# TG 16:0_42:7

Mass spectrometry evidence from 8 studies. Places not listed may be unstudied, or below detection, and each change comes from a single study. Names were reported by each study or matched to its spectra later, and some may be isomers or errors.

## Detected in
  blood plasma (Homo sapiens) [2 studies]
  liver (Mus musculus) [2 studies]
  MCF-7 cells (Homo sapiens) [1 study]
  T-47D cells (Homo sapiens) [1 study]
  A549 cells (Homo sapiens) [1 study]
  liver tumor (Mus musculus) [1 study]

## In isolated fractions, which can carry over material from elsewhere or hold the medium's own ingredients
  SH-SY5Y cells, endolysosomes (Homo sapiens) [1 study]

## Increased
  TLR2 ligand (48 h) vs no ligand, both preloaded with acetylated LDL, in bone marrow-derived macrophages from male C57BL/6J mice: 1.6-fold (n=4)
  TLR3 ligand (48 h) vs no ligand, both preloaded with acetylated LDL, in bone marrow-derived macrophages from male C57BL/6J mice: 4.7-fold (n=4)
  TLR4 ligand (48 h) vs no ligand, both preloaded with acetylated LDL, in bone marrow-derived macrophages from male C57BL/6J mice: 3.7-fold (n=4)
  TLR7 ligand (48 h) vs no ligand, both preloaded with acetylated LDL, in bone marrow-derived macrophages from male C57BL/6J mice: 4.3-fold (n=4)
  high fat diet vs control diet, both PBS injected, in liver of adult male C57BL/6N mice: 7-fold (n=4)
  giredestrant (1 nM, 7 days) vs DMSO, in human MCF-7 breast cancer cells: 2.4-fold (n=4)
  palbociclib (200 nM, 7 days) vs DMSO, in human MCF-7 breast cancer cells: 2.6-fold (n=4)
  giredestrant plus palbociclib (7 days) vs DMSO, in human MCF-7 breast cancer cells: 8.6-fold (n=4)

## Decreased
  giredestrant (1 nM, 7 days) vs DMSO, in human T-47D breast cancer cells: 1.9-fold (n=4)
  palbociclib (200 nM, 7 days) vs DMSO, in human T-47D breast cancer cells: 1.5-fold (n=4)
  giredestrant plus palbociclib (7 days) vs DMSO, in human T-47D breast cancer cells: 2.8-fold (n=4)